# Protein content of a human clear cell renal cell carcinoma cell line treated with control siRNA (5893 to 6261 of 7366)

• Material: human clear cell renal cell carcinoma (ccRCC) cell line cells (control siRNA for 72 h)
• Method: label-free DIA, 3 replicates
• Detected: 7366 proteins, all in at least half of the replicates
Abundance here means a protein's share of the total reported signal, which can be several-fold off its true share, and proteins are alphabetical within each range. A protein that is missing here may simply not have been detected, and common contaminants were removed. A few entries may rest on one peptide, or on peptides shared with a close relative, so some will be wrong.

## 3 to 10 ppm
• ABTB2, Ankyrin repeat and BTB/POZ domain-containing protein 2
• ACOX3, Peroxisomal acyl-coenzyme A oxidase 3
• AEBP2, Zinc finger protein AEBP2
• AFF3, AF4/FMR2 family member 3
• AGFG2, Arf-GAP domain and FG repeat-containing protein 2
• AHCYL2, Adenosylhomocysteinase 3
• AHR, Aryl hydrocarbon receptor
• AKAP12, A-kinase anchor protein 12
• ALKBH2, DNA oxidative demethylase ALKBH2
• AMBRA1, Activating molecule in BECN1-regulated autophagy protein 1
• AMD1, S-adenosylmethionine decarboxylase proenzyme
• AMOTL1, Angiomotin-like protein 1
• ANAPC2, Anaphase-promoting complex subunit 2
• ANKIB1, Ankyrin repeat and IBR domain-containing protein 1
• ANTKMT, Adenine nucleotide translocase lysine N-methyltransferase
• APBA3, Amyloid-beta A4 precursor protein-binding family A member 3
• APCDD1, Protein APCDD1
• APLP2, Amyloid beta precursor like protein 2
• APOBEC3F, DNA dC->dU-editing enzyme APOBEC-3F
• ARHGAP10, Rho GTPase-activating protein 10
• ARHGAP21, Rho GTPase-activating protein 21
• ARHGAP45, Rho GTPase-activating protein 45
• ARID1B, AT-rich interactive domain-containing protein 1B
• ARID4B, AT-rich interactive domain-containing protein 4B
• ARL5B, ADP-ribosylation factor-like protein 5B
• ATE1, Arginyl-tRNA--protein transferase 1
• ATG13, Autophagy-related protein 13
• ATL1, Atlastin-1
• ATP7A, Copper-transporting ATPase 1
• ATXN1L, Ataxin-1-like
• AURKA, Aurora kinase A
• B3GALT5, Beta-1,3-galactosyltransferase 5
• B3GALT6, Beta-1,3-galactosyltransferase 6
• B4GALNT1, Beta-1,4 N-acetylgalactosaminyltransferase 1
• BAP1, Ubiquitin carboxyl-terminal hydrolase BAP1
• BEND3, BEN domain-containing protein 3
• BNIP2, BCL2/adenovirus E1B 19 kDa protein-interacting protein 2
• BPIFB1, BPI fold-containing family B member 1
• BRD3, Bromodomain-containing protein 3
• BRMS1L, Breast cancer metastasis-suppressor 1-like protein
• BTN2A1, Butyrophilin subfamily 2 member A1
• C18orf32, UPF0729 protein C18orf32
• CAMK1D, Calcium/calmodulin-dependent protein kinase type 1D
• CAPN7, Calpain-7
• CARD10, Caspase recruitment domain-containing protein 10
• CARNMT1, Carnosine N-methyltransferase
• CBX6, Chromobox protein homolog 6
• CCDC127, Coiled-coil domain-containing protein 127
• CCDC91, Coiled-coil domain-containing protein 91
• CD109, CD109 antigen
• CD302, CD302 antigen
• CDCA8, Borealin
• CDPF1, Cysteine-rich DPF motif domain-containing protein 1
• CENPH, Centromere protein H
• CEP20, Centrosomal protein 20
• CEP44, Centrosomal protein of 44 kDa
• CHAF1A, Chromatin assembly factor 1 subunit A
• CHCHD7, Coiled-coil-helix-coiled-coil-helix domain-containing protein 7
• CHFR, E3 ubiquitin-protein ligase CHFR
• CHML, Rab proteins geranylgeranyltransferase component A 2
• CHPF2, Chondroitin sulfate glucuronyltransferase
• CIZ1, Cip1-interacting zinc finger protein
• CLCN6, H(+)/Cl(-) exchange transporter 6
• CMTM4, CKLF-like MARVEL transmembrane domain-containing protein 4
• CNBP, CCHC-type zinc finger nucleic acid binding protein
• COA1, Cytochrome c oxidase assembly factor 1 homolog
• COBLL1, Cordon-bleu protein-like 1
• COLGALT2, Procollagen galactosyltransferase 2
• COMMD10, COMM domain-containing protein 10
• COQ6, Ubiquinone biosynthesis monooxygenase COQ6, mitochondrial
• CRCP, DNA-directed RNA polymerase III subunit RPC9
• CREBBP, CREB-binding protein
• CWC25, Pre-mRNA-splicing factor CWC25 homolog
• CXXC1, CXXC-type zinc finger protein 1
• CYB561D2, Transmembrane reductase CYB561D2
• DDX11, ATP-dependent DNA helicase DDX11
• DDX60, Probable ATP-dependent RNA helicase DDX60
• DENND4C, DENN domain-containing protein 4C
• DHX40, Probable ATP-dependent RNA helicase DHX40
• DIPK2A, Divergent protein kinase domain 2A
• DMAC2, Distal membrane-arm assembly complex protein 2
• DMXL2, DmX-like protein 2
• DNAH10, Dynein axonemal heavy chain 10
• DNAJC6, Auxilin
• DOP1B, Protein DOP1B
• E2F3, Transcription factor E2F3
• ECM1, Extracellular matrix protein 1
• EDEM1, ER degradation-enhancing alpha-mannosidase-like protein 1
• ELL2, RNA polymerase II elongation factor ELL2
• EML1, Echinoderm microtubule-associated protein-like 1
• EMSY, BRCA2-interacting transcriptional repressor EMSY
• ENGASE, Cytosolic endo-beta-N-acetylglucosaminidase
• EPHB4, Ephrin type-B receptor 4
• EPM2AIP1, EPM2A-interacting protein 1
• FAM117B, Protein FAM117B
• FAM241A, Uncharacterized protein FAM241A
• FAM76B, Protein FAM76B
• FAM83H, Protein FAM83H
• FAT1, Protocadherin Fat 1
• FBXL20, F-box/LRR-repeat protein 20
• FBXO11, F-box only protein 11
• FBXO3, F-box only protein 3
• FBXO9, F-box only protein 9
• FERMT1, Fermitin family homolog 1
• FMC1, Protein FMC1 homolog
• FN3K, Fructosamine-3-kinase
• FRMD8/FRMD8P1, FERM domain-containing protein 8
• FRS2, Fibroblast growth factor receptor substrate 2
• FSAF1, 40S small subunit processome assembly factor 1
• FSTL3, Follistatin-related protein 3
• GALNT4, Polypeptide N-acetylgalactosaminyltransferase 4
• GATM, Glycine amidinotransferase, mitochondrial
• GGA2, ADP-ribosylation factor-binding protein GGA2
• GGA3, ADP-ribosylation factor-binding protein GGA3
• GGNBP2, Gametogenetin-binding protein 2
• GMIP, GEM-interacting protein
• GPATCH1, G patch domain-containing protein 1
• GPATCH2, G patch domain-containing protein 2
• GPBP1L1, Vasculin-like protein 1
• GPR176, G-protein coupled receptor 176
• GRK6, G protein-coupled receptor kinase 6
• GTF3C6, General transcription factor 3C polypeptide 6
• GTPBP8, GTP-binding protein 8
• GTSE1, G2 and S phase-expressed protein 1
• GUSB, Beta-glucuronidase
• HABP4, Intracellular hyaluronan-binding protein 4
• HACL1, 2-hydroxyacyl-CoA lyase 1
• HAUS5, HAUS augmin-like complex subunit 5
• HELZ, Probable helicase with zinc finger domain
• HEMK1, MTRF1L release factor glutamine methyltransferase
• HIRA, Protein HIRA
• HMGN1, Non-histone chromosomal protein HMG-14
• HPS5, BLOC-2 complex member HPS5
• HSD17B7, 3-keto-steroid reductase/17-beta-hydroxysteroid dehydrogenase 7
• HSPA12A, Heat shock 70 kDa protein 12A
• HYCC1, Hyccin
• ICE2, Little elongation complex subunit 2
• IFRD1, Interferon-related developmental regulator 1
• IFT140, Intraflagellar transport protein 140 homolog
• IGFBP4, Insulin-like growth factor-binding protein 4
• INO80, Chromatin-remodeling ATPase INO80
• INO80B, INO80 complex subunit B
• IP6K1, Inositol hexakisphosphate kinase 1
• IREB2, Iron-responsive element-binding protein 2
• ITGB3, Integrin beta-3
• ITM2C, Integral membrane protein 2C
• ITPRIPL2, Inositol 1,4,5-trisphosphate receptor-interacting protein-like 2
• KANSL1, KAT8 regulatory NSL complex subunit 1
• KANSL2, KAT8 regulatory NSL complex subunit 2
• KCTD15, BTB/POZ domain-containing protein KCTD15
• KDELR1, ER lumen protein-retaining receptor 1
• KDM1B, Lysine-specific histone demethylase 2
• KDM2A, Lysine-specific demethylase 2A
• KDM5B, Lysine-specific demethylase 5B
• KDM6A, Lysine-specific demethylase 6A
• KIF21A, Kinesin-like protein KIF21A
• KIF3C/KIF3B, Kinesin-like protein KIF3C
• KLHL11, Kelch-like protein 11
• KLHL9/KLHL13, Kelch-like protein 9
• LAMA1, Laminin subunit alpha-1
• LAMA5, Laminin subunit alpha-5
• LIMK1, LIM domain kinase 1
• LMCD1, LIM and cysteine-rich domains protein 1
• LPGAT1, Acyl-CoA:lysophosphatidylglycerol acyltransferase 1
• LPIN2, Phosphatidate phosphatase LPIN2
• LRRC8C, Volume-regulated anion channel subunit LRRC8C
• LRRC8D, Volume-regulated anion channel subunit LRRC8D
• LYZ, Lysozyme C
• MAN1B1, Endoplasmic reticulum mannosyl-oligosaccharide 1,2-alpha-mannosidase
• MARF1, Meiosis regulator and mRNA stability factor 1
• MASTL, Serine/threonine-protein kinase greatwall
• MBOAT2, Membrane-bound glycerophospholipid O-acyltransferase 2
• MED22, Mediator of RNA polymerase II transcription subunit 22
• METTL17, Ribosome assembly protein METTL17, mitochondrial
• MGA, MAX gene-associated protein
• MGMT, Methylated-DNA--protein-cysteine methyltransferase
• MICOS10, MICOS complex subunit MIC10
• MMAB, Corrinoid adenosyltransferase MMAB
• MMACHC, Cyanocobalamin reductase / alkylcobalamin dealkylase
• MT-ND5, NADH-ubiquinone oxidoreductase chain 5
• MTM1, Myotubularin
• MTMR14, Phosphatidylinositol-3,5-bisphosphate 3-phosphatase MTMR14
• MTRF1L, Peptide chain release factor 1-like, mitochondrial
• MYO10, Unconventional myosin-X
• NBEAL2, Neurobeachin-like protein 2
• NDST1, Bifunctional heparan sulfate N-deacetylase/N-sulfotransferase 1
• NDUFAF6, NADH dehydrogenase (ubiquinone) complex I, assembly factor 6
• NEK3, Serine/threonine-protein kinase Nek3
• NFAT5, Nuclear factor of activated T-cells 5
• NFIC, Nuclear factor 1 C-type
• NFYA, Nuclear transcription factor Y subunit alpha
• NHEJ1, Non-homologous end-joining factor 1
• NKAPD1, Uncharacterized protein NKAPD1
• NOCT, Nocturnin
• NR2C2, Nuclear receptor subfamily 2 group C member 2
• NSMAF, Protein FAN
• NSMCE1, Non-structural maintenance of chromosomes element 1 homolog
• NUDT11, Diphosphoinositol polyphosphate phosphohydrolase 3-beta
• NUDT8, Mitochondrial coenzyme A diphosphatase NUDT8
• NUF2, Kinetochore protein Nuf2
• OASL, 2'-5'-oligoadenylate synthase-like protein
• OPLAH, 5-oxoprolinase
• OSBPL1A, Oxysterol-binding protein-related protein 1
• P0C7X5
• PAFAH2, Platelet-activating factor acetylhydrolase 2, cytoplasmic
• PBX3, Pre-B-cell leukemia transcription factor 3
• PDZD11, PDZ domain-containing protein 11
• PEX1, Peroxisomal ATPase PEX1
• PEX6, Peroxisomal ATPase PEX6
• PGM2L1, Glucose 1,6-bisphosphate synthase
• PHF20L1, PHD finger protein 20-like protein 1
• PHKB, Phosphorylase b kinase regulatory subunit beta
• PHKG2, Phosphorylase b kinase gamma catalytic chain, liver/testis isoform
• PIAS4, E3 SUMO-protein ligase PIAS4
• PIBF1, Progesterone-induced-blocking factor 1
• PIGW, Glucosaminyl-phosphatidylinositol-acyltransferase PIGW
• PITHD1, PITH domain-containing protein 1
• PITPNM1, Membrane-associated phosphatidylinositol transfer protein 1
• PKP4, Plakophilin-4
• PLEKHA3, Pleckstrin homology domain-containing family A member 3
• PLK2, Serine/threonine-protein kinase PLK2
• PLPP6, Polyisoprenoid diphosphate/phosphate phosphohydrolase PLPP6
• POLE, DNA polymerase epsilon catalytic subunit A
• POLG2, DNA polymerase subunit gamma-2
• POLR3E, DNA-directed RNA polymerase III subunit RPC5
• POMGNT2, Protein O-linked-mannose beta-1,4-N-acetylglucosaminyltransferase 2
• POT1, Protection of telomeres protein 1
• PPIC, Peptidyl-prolyl cis-trans isomerase C
• PPM1H, Protein phosphatase 1H
• PPP1R37, Protein phosphatase 1 regulatory subunit 37
• PRAME, Melanoma antigen preferentially expressed in tumors
• PRELID1, PRELI domain-containing protein 1, mitochondrial
• PRKAB1, 5'-AMP-activated protein kinase subunit beta-1
• PRKAB2, 5'-AMP-activated protein kinase subunit beta-2
• PROSER2, Proline and serine-rich protein 2
• PRPF18, Pre-mRNA-splicing factor 18
• PRUNE1, Exopolyphosphatase PRUNE1
• PSEN2, Presenilin-2
• PTCD2, Pentatricopeptide repeat-containing protein 2, mitochondrial
• PTEN, Phosphatidylinositol 3,4,5-trisphosphate 3-phosphatase and dual-specificity protein phosphatase PTEN
• PTGR2, Prostaglandin reductase 2
• PTPRG, Receptor-type tyrosine-protein phosphatase gamma
• PTPRJ, Receptor-type tyrosine-protein phosphatase eta
• PXK, PX domain-containing protein kinase-like protein
• QRSL1, Glutamyl-tRNA(Gln) amidotransferase subunit A, mitochondrial
• QSER1, Glutamine and serine-rich protein 1
• R3HCC1, R3H and coiled-coil domain-containing protein 1
• R3HDM4, R3H domain-containing protein 4
• RAB11FIP2, Rab11 family-interacting protein 2
• RAB3A, Ras-related protein Rab-3A
• RAD51AP1, RAD51-associated protein 1
• RAI1, Retinoic acid-induced protein 1
• RASA3, Ras GTPase-activating protein 3
• RBKS, Ribokinase
• RBPJ, Recombining binding protein suppressor of hairless
• RBSN, Rabenosyn-5
• RECQL5, ATP-dependent DNA helicase Q5
• REPIN1, DNA-binding protein REPIN1
• RGL2, Ral guanine nucleotide dissociation stimulator-like 2
• RHPN2, Rhophilin-2
• RICTOR, Rapamycin-insensitive companion of mTOR
• RIMOC1, RAB7A-interacting MON1-CCZ1 complex subunit 1
• RLIG1, RNA ligase 1
• RNF123, E3 ubiquitin-protein ligase RNF123
• RNF187, E3 ubiquitin-protein ligase RNF187
• RNF41, E3 ubiquitin-protein ligase NRDP1
• RNGTT, mRNA-capping enzyme
• RPP25L, Ribonuclease P protein subunit p25-like protein
• RRAGA, Ras-related GTP-binding protein A
• RSRC1, Serine/Arginine-related protein 53
• RTN4IP1, NAD(P)H oxidoreductase RTN4IP1, mitochondrial
• RUSC1, AP-4 complex accessory subunit RUSC1
• SAMD4B, Protein Smaug homolog 2
• SASH1, SAM and SH3 domain-containing protein 1
• SCAP, Sterol regulatory element-binding protein cleavage-activating protein
• SCFD2, Sec1 family domain-containing protein 2
• SDF2, Stromal cell-derived factor 2
• SEC14L4, SEC14-like protein 4
• SETD1A, Histone-lysine N-methyltransferase SETD1A
• SETDB1, Histone-lysine N-methyltransferase SETDB1
• SEZ6L2, Seizure 6-like protein 2
• SIAE, Sialate O-acetylesterase
• SIPA1L1, Signal-induced proliferation-associated 1-like protein 1
• SLBP, Histone RNA hairpin-binding protein
• SLC16A7, Monocarboxylate transporter 2
• SLC23A2, Solute carrier family 23 member 2
• SLC25A16, Solute carrier family 25 member 16
• SLC25A40, Mitochondrial glutathione transporter SLC25A40
• SLC30A6, Zinc transporter 6
• SLC7A6, Y+L amino acid transporter 2
• SLC9A1, Sodium/hydrogen exchanger 1
• SLC9A6, Sodium/hydrogen exchanger 6
• SLF2, SMC5-SMC6 complex localization factor protein 2
• SLU7, Pre-mRNA-splicing factor SLU7
• SMARCAD1, SWI/SNF-related matrix-associated actin-dependent regulator of chromatin subfamily A containing DEAD/H box 1
• SMIM26, Small integral membrane protein 26
• SNTB1, Beta-1-syntrophin
• SPINDOC, Spindlin interactor and repressor of chromatin-binding protein
• SPPL2B, Signal peptide peptidase-like 2B
• SRSF8, Serine/arginine-rich splicing factor 8
• STAMBPL1, AMSH-like protease
• STARD10, START domain-containing protein 10
• STAT5B, Signal transducer and activator of transcription 5B
• STK38L, Serine/threonine-protein kinase 38-like
• STMN3, Stathmin-3
• STRIP2, Striatin-interacting protein 2
• STX2, Syntaxin-2
• STXBP4, Syntaxin-binding protein 4
• SURF2, Surfeit locus protein 2
• SYNJ1, Synaptojanin-1
• SYTL2, Synaptotagmin-like protein 2
• TAF12, Transcription initiation factor TFIID subunit 12
• TAF3, Transcription initiation factor TFIID subunit 3
• TBC1D12, TBC1 domain family member 12
• TBC1D22B, TBC1 domain family member 22B
• TDRKH, Tudor and KH domain-containing protein
• TDRP, Testis development-related protein
• TFDP1, Transcription factor Dp-1
• THTPA, Thiamine-triphosphatase
• TLE3, Transducin-like enhancer protein 3
• TLE5, TLE family member 5
• TM7SF2, Delta(14)-sterol reductase TM7SF2
• TMEM200A, Transmembrane protein 200A
• TMEM201, Transmembrane protein 201
• TMEM222, Transmembrane protein 222
• TMEM256, Transmembrane protein 256
• TMEM259, Membralin
• TMEM68, DGAT1/2-independent enzyme synthesizing storage lipids
• TMUB2, Transmembrane and ubiquitin-like domain-containing protein 2
• TNIP1, TNFAIP3-interacting protein 1
• TRAF2, TNF receptor-associated factor 2
• TRAPPC11, Trafficking protein particle complex subunit 11
• TRAPPC6B, Trafficking protein particle complex subunit 6B
• TRIM24, Transcription intermediary factor 1-alpha
• TRIT1, tRNA dimethylallyltransferase
• TRPT1, tRNA 2'-phosphotransferase 1
• TRUB2, Pseudouridylate synthase TRUB2, mitochondrial
• TTC5, Tetratricopeptide repeat protein 5
• TUBGCP6, Gamma-tubulin complex component 6
• TUT4, Terminal uridylyltransferase 4
• TUT7, Terminal uridylyltransferase 7
• TWNK, Twinkle mtDNA helicase
• TXN2, Thioredoxin, mitochondrial
• TXNDC11, Thioredoxin domain-containing protein 11
• TYSND1, Peroxisomal leader peptide-processing protease
• UBE2B, Ubiquitin-conjugating enzyme E2 B
• UBR3, E3 ubiquitin-protein ligase UBR3
• URGCP, Up-regulator of cell proliferation
• USP22, Ubiquitin carboxyl-terminal hydrolase 22
• UVRAG, UV radiation resistance-associated gene protein
• VANGL1, Vang-like protein 1
• VRK3, Serine/threonine-protein kinase VRK3
• WASF3, Actin-binding protein WASF3
• WDR59, GATOR2 complex protein WDR59
• ZBTB38, Zinc finger and BTB domain-containing protein 38
• ZBTB7A, Zinc finger and BTB domain-containing protein 7A
• ZC3H8, Zinc finger CCCH domain-containing protein 8
• ZCCHC4, rRNA N(6)-adenosine-methyltransferase ZCCHC4
• ZDHHC13, Palmitoyltransferase ZDHHC13
• ZNF106, Zinc finger protein 106
• ZNF512B, Zinc finger protein 512B
• ZNF574, Zinc finger protein 574
• ZNF580, Zinc finger protein 580
• ZNF687, Zinc finger protein 687
• ZNG1B, Zinc-regulated GTPase metalloprotein activator 1B
• ZNHIT3, Zinc finger HIT domain-containing protein 3
• ZSWIM8, Zinc finger SWIM domain-containing protein 8
• ZWILCH, Protein zwilch homolog
• ZWINT, Outer kinetochore KNL1 complex subunit ZWINT